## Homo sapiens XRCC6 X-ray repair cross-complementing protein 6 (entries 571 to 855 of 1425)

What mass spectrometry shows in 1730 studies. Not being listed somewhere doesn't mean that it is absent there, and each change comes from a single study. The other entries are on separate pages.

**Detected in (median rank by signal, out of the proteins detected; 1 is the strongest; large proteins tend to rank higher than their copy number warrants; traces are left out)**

- tonsil	#220 of 3600 (2 studies, 110 to 330)
- Hs 766T cells	#180 of 2400 (2 studies)
- lung endothelial cells	#340 of 8500 (1 study)
- SNU-475 cells	#120 of 1000 (1 study)
- oral squamous cell carcinoma	#250 of 4600 (1 study)
- meibomian gland carcinoma cells	#230 of 3800 (1 study)
- upper respiratory tract swabs (Homo sapiens with Severe acute respiratory syndrome coronavirus 2)	#130 of 1200 (1 study)
- granulosa cells	#240 of 4000 (4 studies, 160 to 470)
- pancreatic tumor	#270 of 5100 (4 studies, 160 to 400)
- neuroepithelial stem cells	#220 of 3200 (1 study)
- Huh-7 Lunet cells	#200 of 2700 (1 study)
- iPSC-derived astrocytes	#320 of 6800 (4 studies, 150 to 380)
- iPSC-derived skeletal muscle cells	#130 of 1200 (1 study)
- intrahepatic cholangiocarcinoma cell lines	#200 of 2700 (1 study)
- nasal mucosa	#190 of 2400 (2 studies, 150 to 230)
- bone marrow	#240 of 3800 (2 studies, 170 to 320)
- OMM2.5 cells	#230 of 3400 (1 study)
- stem cell-derived islets	#270 of 4700 (1 study)
- H1688 cells	#180 of 2200 (1 study)
- NCI-H292 cells	#180 of 2000 (1 study)
- SK-MEL-239 cells	#270 of 4700 (1 study)
- valve interstitial cells	#350 of 7600 (1 study)
- exocrine pancreas	#300 of 5800 (2 studies, 280 to 330)
- HFF-1 cells	#270 of 4700 (4 studies, 120 to 380)
- BT40 cells	#270 of 4600 (1 study)
- HSC-6 cells	#230 of 3200 (1 study)
- SK-N-SH cells (Homo sapiens with West Nile virus)	#230 of 3200 (1 study)
- colorectal tumor	#260 of 4000 (5 studies, 170 to 520)
- H1944 cells	#210 of 2700 (1 study)
- iPSC-derived midbrain dopaminergic neurons	#330 of 6800 (2 studies, 240 to 430)
- SK-BR-3 cells	#300 of 5600 (3 studies, 80 to 790)
- limbal epithelial stem cells	#260 of 4100 (1 study)
- induced hepatocytes	#310 of 5900 (1 study)
- liver endothelial cells	#380 of 8400 (1 study)
- VL-17A cells	#320 of 6100 (1 study)
- HFF-1 cells (Homo sapiens with Monkeypox virus)	#230 of 3000 (1 study)
- bronchial epithelial cells (Homo sapiens with Severe acute respiratory syndrome-related coronavirus)	#310 of 5400 (1 study)
- H1975 cells	#230 of 3000 (1 study)
- NCM460 cells	#150 of 1300 (1 study)
- HCC1937 cells	#270 of 4100 (1 study)
- colorectal adenoma	#300 of 5200 (2 studies, 270 to 330)
- pancreas	#210 of 2600 (7 studies, 150 to 580)
- paraganglioma	#250 of 3500 (1 study)
- aortic smooth muscle cells	#310 of 5300 (1 study)
- SK-N-SH cells	#240 of 3300 (1 study)
- bronchial epithelial cells (Homo sapiens with Severe acute respiratory syndrome coronavirus 2)	#310 of 5400 (1 study)
- SK-N-SH cells (Homo sapiens with Japanese encephalitis virus)	#240 of 3200 (1 study)
- placenta	#170 of 1600 (3 studies, 130 to 190)
- EBC-1 cells	#300 of 5000 (2 studies)
- breast	#210 of 2300 (6 studies, 130 to 600)
- cardiac endothelial cells	#400 of 8400 (1 study)
- dermis	#210 of 2300 (3 studies, 180 to 400)
- decidua	#190 of 1900 (1 study)
- CaOV3 cells	#310 of 5000 (1 study)
- gastric tumor tissue immune cells	#180 of 1600 (1 study)
- dermal fibroblasts	#320 of 5300 (10 studies, middle half 220 to 470)
- Huh7 xenograft tumor (Homo sapiens with Mus musculus)	#290 of 4400 (1 study)
- colon	#290 of 4300 (9 studies, middle half 200 to 440)
- BeWo b30 cells	#280 of 4000 (1 study)
- bone marrow mesenchymal progenitor cells	#260 of 3500 (1 study)
- chorionic villi	#150 of 1100 (2 studies, 150 to 160)
- teratoma	#260 of 3400 (1 study)
- MDA-MB-436 cells	#180 of 1600 (1 study)
- lymph node	#200 of 2000 (1 study)
- keratinocytes	#290 of 4100 (6 studies, 73 to 360)
- C3A cells	#270 of 3400 (1 study)
- HEL cells	#340 of 5500 (1 study)
- SW1463 cells	#430 of 8600 (1 study)
- RT-112 cells	#240 of 2600 (2 studies, 58 to 420)
- myoblasts	#240 of 2700 (2 studies, 79 to 400)
- ovary	#280 of 3600 (2 studies, 250 to 310)
- tumor-associated macrophages	#320 of 4700 (2 studies, 280 to 360)
- jejunal enteroids	#390 of 6700 (1 study)
- bronchial epithelial cells	#280 of 3600 (2 studies, 280 to 290)
- exocrine pancreas parenchyma	#240 of 2500 (1 study)
- NIH:OVCAR-3 cells	#340 of 4900 (1 study)
- monocyte-derived mature dendritic cells (Homo sapiens with Human alphaherpesvirus 1)	#300 of 3900 (1 study)
- bone marrow mesenchymal stromal cells	#340 of 4800 (2 studies, 320 to 360)
- neutrophils	#260 of 2900 (5 studies, 190 to 330)
- mature monocyte-derived dendritic cells (Homo sapiens with human herpesvirus 2)	#300 of 3800 (1 study)
- SCC-25 cells	#280 of 3300 (1 study)
- skin fibroblasts	#310 of 3900 (10 studies, middle half 200 to 330)
- HGEK-16 gingival keratinocytes (Homo sapiens with Aggregatibacter aphrophilus with Aggregatibacter actinomycetemcomitans)	#280 of 3300 (1 study)
- blood outgrowth endothelial cells	#450 of 8300 (1 study)
- AGS cells	#360 of 5300 (3 studies, 290 to 380)
- HMEC-1 cells	#290 of 3300 (1 study)
- placental villi (Homo sapiens with Zika virus)	#280 of 3200 (1 study)
- monocyte-derived mature dendritic cells	#310 of 3900 (1 study)
- gingival fibroblasts (Homo sapiens with Human alphaherpesvirus 1)	#360 of 5200 (1 study)
- esophagus	#260 of 2800 (6 studies, 130 to 350)
- coronary artery endothelial cells	#320 of 3900 (4 studies, 67 to 390)
- meningioma	#200 of 1600 (2 studies, 120 to 290)
- blastocyst	#390 of 5800 (1 study)
- placental villi	#290 of 3200 (1 study)
- cardiac organoids	#370 of 5200 (2 studies, 320 to 420)
- differentiated neurons	#290 of 3200 (1 study)
- small airway	#270 of 2600 (1 study)
- lung	#290 of 3100 (11 studies, middle half 190 to 500)
- HGEK-16 gingival keratinocytes	#290 of 3100 (1 study)
- kidney cortex	#290 of 3100 (3 studies, 290 to 330)
- ileal surface epithelium	#170 of 1100 (1 study)
- glomerulus	#230 of 1800 (5 studies, 120 to 520)
- hematopoietic stem cells	#310 of 3500 (1 study)
- urinary bladder	#290 of 3100 (2 studies, 110 to 480)
- brown adipocytes	#290 of 3100 (1 study)
- HGEK-16 gingival keratinocytes (Homo sapiens with Aggregatibacter aphrophilus)	#310 of 3300 (1 study)
- cerebellum	#330 of 3700 (4 studies, 150 to 530)
- monocyte-derived dendritic cells	#250 of 2100 (1 study)
- thyroid gland	#340 of 4000 (3 studies, 130 to 420)
- lung airway cells	#210 of 1500 (1 study)
- skeletal muscle organoids	#160 of 920 (1 study)
- HGEK-16 gingival keratinocytes (Homo sapiens with Aggregatibacter actinomycetemcomitans)	#310 of 3300 (1 study)
- head and neck squamous cell carcinoma tumor	#530 of 9200 (1 study)
- cardiac microtissue	#320 of 3300 (1 study)
- kidney tubules	#390 of 5000 (1 study)
- pancreatic tumor stroma	#240 of 1900 (1 study)
- pelvis bone marrow	#410 of 5500 (1 study)
- skin-derived mast cells	#360 of 4100 (1 study)
- sonicate fluid	#290 of 2700 (1 study)
- mitral valve	#300 of 3000 (1 study)
- KGN cells	#360 of 4100 (3 studies, 270 to 460)
- synovial fibroblasts	#360 of 4100 (2 studies, 270 to 450)
- SNU-387 cells	#450 of 6300 (2 studies, 230 to 670)
- anus	#290 of 2600 (1 study)
- skin	#250 of 2000 (15 studies, middle half 220 to 330)
- alveolar type 2 epithelial cells	#290 of 2600 (1 study)
- MSTO-211H spheroids	#110 of 360 (1 study)
- KURAMOCHI cells	#410 of 5100 (1 study)
- cytotrophoblast progenitor cells	#310 of 2900 (1 study)
- gastric tumor tissue	#220 of 1500 (1 study)
- mature monocyte-derived dendritic cells (Homo sapiens with human herpesvirus 1)	#360 of 3800 (1 study)
- 3D bone model	#340 of 3300 (1 study)
- LN-18 cells	#280 of 2300 (1 study)
- mature monocyte-derived dendritic cells	#360 of 3800 (1 study)
- lung adenocarcinoma cells	#440 of 5600 (3 studies, 180 to 450)
- HCC38 cells	#180 of 960 (1 study)
- ascending colon	#280 of 2300 (1 study)
- epidermal keratinocytes	#320 of 2900 (3 studies, 220 to 590)
- OVSAHO cells	#420 of 5000 (1 study)
- RMG-1 cells	#300 of 2500 (1 study)
- epithelial cells	#320 of 2900 (1 study)
- premotor cortex	#360 of 3700 (1 study)
- transplanted colon organoids	#410 of 4700 (1 study)
- foreskin fibroblasts	#330 of 3000 (3 studies, 200 to 430)
- carotid atherosclerotic plaque	#330 of 3000 (2 studies, 270 to 400)
- monocyte-derived mature dendritic cells (Homo sapiens with Human alphaherpesvirus 2)	#380 of 3900 (1 study)
- blood neutrophils	#360 of 3500 (10 studies, middle half 280 to 430)
- oral squamous cell carcinoma tissue	#250 of 1700 (1 study)
- iPSC-derived macrophages	#410 of 4500 (4 studies, 260 to 730)
- skull	#400 of 4200 (2 studies, 340 to 460)
- striatum	#180 of 840 (1 study)
- MCF7-TR cells	#220 of 1300 (1 study)
- right atrium	#450 of 5200 (2 studies, 350 to 550)
- articular chondrocytes	#390 of 4000 (2 studies, 350 to 430)
- epithelium overlying fibroblastic foci	#310 of 2500 (1 study)
- uterosacral ligament	#190 of 870 (1 study)
- muscle-tendon tissue	#340 of 3000 (1 study)
- lateral ganglionic eminence	#180 of 770 (1 study)
- skin organoid epidermis	#540 of 7100 (1 study)
- perirhinal cortex	#450 of 4900 (1 study)
- HFE145 cells	#320 of 2400 (1 study)
- high-grade glioma	#380 of 3500 (2 studies, 160 to 610)
- adrenal gland	#520 of 6300 (3 studies, 240 to 550)
- bile duct	#340 of 2800 (2 studies, 340 to 350)
- thyroid	#290 of 1900 (3 studies, 290 to 390)
- intestinal organoid monolayers (Homo sapiens with microbial community)	#530 of 6300 (1 study)
- macrophages	#400 of 3600 (2 studies, 340 to 460)
- metastatic tumor	#300 of 2100 (1 study)
- IMR-90 cells	#580 of 7500 (1 study)
- CuFi-5 cells	#410 of 3700 (1 study)
- WM989-A6-G3 cells	#110 of 280 (1 study)
- gingival epithelial cells	#230 of 1100 (1 study)
- cerebellar white matter	#200 of 890 (1 study)
- tumor interstitial fluid	#260 of 1400 (2 studies, 140 to 370)
- myoblasts (Homo sapiens with Zika virus)	#400 of 3300 (1 study)
- Huh7 cells (Homo sapiens with Dengue virus)	#300 of 1800 (1 study)
- esophageal epithelium	#350 of 2500 (1 study)
- 3D intestinal model (Homo sapiens with Entamoeba histolytica)	#250 of 1200 (1 study)
- skull bone marrow	#460 of 4300 (1 study)
- jejunal mucosa	#570 of 6400 (1 study)
- imBMEP-A cells	#420 of 3500 (1 study)
- prostate	#360 of 2500 (4 studies, 210 to 820)
- liver spheroids	#440 of 3700 (2 studies, 340 to 530)
- myotubes	#360 of 2500 (3 studies, 79 to 590)
- epidermis	#330 of 2100 (4 studies, 160 to 650)
- coronary artery smooth muscle cells	#430 of 3600 (2 studies, 410 to 460)
- fibroblastic foci	#320 of 2000 (2 studies, 320 to 330)
- hippocampal graft (Homo sapiens with Mus musculus)	#640 of 7600 (1 study)
- H226 cells	#410 of 3100 (1 study)
- jejunal enterocytes	#570 of 6200 (1 study)
- testicular peritubular cells	#370 of 2600 (2 studies, 260 to 480)
- pancreatic stellate cells	#380 of 2600 (2 studies, 130 to 620)
- 3D intestinal model	#240 of 1100 (1 study)
- endometrial organoids	#240 of 1100 (1 study)
- intervertebral disc	#280 of 1400 (1 study)
- medial ganglionic eminence	#210 of 760 (1 study)
- Huh7 cells (Homo sapiens with Zika virus)	#320 of 1800 (1 study)
- umbilical artery	#170 of 500 (1 study)
- embryo	#260 of 1200 (1 study)
- cartilage	#190 of 620 (1 study)
- adipocytes	#470 of 3700 (2 studies, 260 to 680)
- infrarenal aorta	#370 of 2300 (1 study)
- olfactory neuroepithelial cells	#420 of 2900 (1 study)
- kidney	#420 of 3000 (9 studies, middle half 320 to 550)
- monocyte-derived macrophages	#480 of 3900 (10 studies, middle half 340 to 540)
- ReN-derived astrocytes	#380 of 2300 (1 study)
- gingiva	#300 of 1400 (1 study)
- pancreatic ductal adenocarcinoma cells	#300 of 1400 (1 study)
- dorsal subventricular zone	#220 of 770 (1 study)
- differentiated SH-SY5Y cells	#290 of 1300 (1 study)
- microglia	#680 of 7200 (1 study)
- melanoma tumor	#420 of 2700 (1 study)
- bone marrow stromal cells	#430 of 2800 (2 studies, 250 to 600)
- entorhinal cortex	#560 of 4800 (1 study)
- CHME3 cells	#500 of 3800 (1 study)
- lung alveoli	#330 of 1700 (1 study)
- cardiac fibroblasts	#460 of 3200 (2 studies, 260 to 670)
- adipose-derived stem cells	#460 of 3100 (1 study)
- skeletal muscle myotubes	#480 of 3400 (2 studies, 270 to 690)
- menstrual blood-derived mesenchymal stem cells	#300 of 1300 (1 study)
- SiHa cells	#310 of 1400 (1 study)
- liver	#570 of 4700 (21 studies, middle half 470 to 790)
- duodenum	#310 of 1300 (2 studies)
- mature scar	#320 of 1400 (1 study)
- adrenal medulla	#420 of 2400 (1 study)
- HepaRG cells	#400 of 2200 (3 studies, 150 to 500)
- anterior lens capsule	#640 of 5500 (1 study)
- mammary gland	#270 of 950 (1 study)
- kidney stone	#180 of 400 (1 study)
- white blood cells	#400 of 2100 (2 studies, 180 to 630)
- left atrium	#650 of 5300 (1 study)
- colon submucosa/wall	#490 of 3000 (1 study)
- vertebral bone marrow	#250 of 760 (1 study)
- thoracic aorta	#750 of 6800 (1 study)
- amniotic fluid cells	#470 of 2700 (1 study)
- olfactory mucosa	#530 of 3300 (1 study)
- MKN45 cells	#460 of 2400 (1 study)
- maternal-fetal contact region	#330 of 1200 (1 study)
- soleus muscle	#650 of 4700 (2 studies, 140 to 1200)
- spinal cord	#270 of 820 (1 study)
- gingival crevicular fluid (Homo sapiens with microbial community)	#480 of 2500 (1 study)
- seminal vesicle	#410 of 1800 (1 study)
- cerebral cortex	#660 of 4600 (6 studies, 190 to 1400)
- gastric tumor stroma	#380 of 1500 (1 study)
- Hs68 cells	#330 of 1200 (1 study)
- circulating osteoprogenitor cells	#520 of 2900 (1 study)
- medulla-derived Silk-Ovarioids	#240 of 580 (1 study)
- hepatocyte spheroids	#560 of 3200 (3 studies, 490 to 680)
- CA1 region of hippocampus	#730 of 5300 (1 study)
- leukocytes	#300 of 880 (1 study)
- subplate	#290 of 830 (1 study)
- outer annulus fibrosus	#400 of 1500 (1 study)
- NUGC-4 cells	#490 of 2300 (1 study)
- HCT-15 cells	#790 of 5900 (2 studies, 98 to 1500)
- glomeruli	#410 of 1600 (3 studies, 130 to 570)
- trigeminal ganglion	#500 of 2300 (1 study)
- olfactory bulb	#580 of 3000 (2 studies, 380 to 770)
- colon goblet cells	#880 of 6800 (1 study)
- hepatocytes	#640 of 3500 (7 studies, 520 to 850)
- dermal interstitial fluid	#390 of 1300 (1 study)
- Purkinje cells	#630 of 3400 (1 study)
- dorsolateral prefrontal cortex	#580 of 2800 (1 study)
- lymph node perfusate	#430 of 1500 (1 study)
- Huh7 cells (Homo sapiens with Poliovirus)	#470 of 1800 (1 study)
- hippocampus	#730 of 4100 (4 studies, 550 to 1200)
- articular cartilage	#700 of 3800 (2 studies, 350 to 1100)
- middle temporal gyrus	#650 of 3200 (1 study)
- meninges	#600 of 2800 (2 studies, 320 to 880)
- visceral adipose tissue	#550 of 2300 (3 studies, 450 to 680)
- small intestine epithelium	#340 of 890 (1 study)
- frontal cortex	#700 of 3700 (5 studies, 510 to 1200)
- pancreatic stroma	#520 of 2000 (1 study)
- distal colon	#460 of 1600 (1 study)
- tubulointerstitium	#420 of 1300 (1 study)
- sensorimotor cortex	#670 of 3200 (1 study)
- cerebellar cortex	#410 of 1100 (2 studies, 200 to 620)
- endometrial stromal cells	#430 of 1300 (1 study)
- brain	#840 of 4700 (5 studies, 330 to 1200)
- arterial media	#320 of 670 (1 study)
- proximal colon	#500 of 1600 (1 study)
- left atrial appendage	#590 of 2200 (1 study)
- terminal ileum	#500 of 1500 (1 study)
- uterine fluid	#630 of 2400 (1 study)
- stratum corneum	#760 of 3500 (1 study)
- primary hepatocytes	#900 of 4900 (3 studies, 790 to 1000)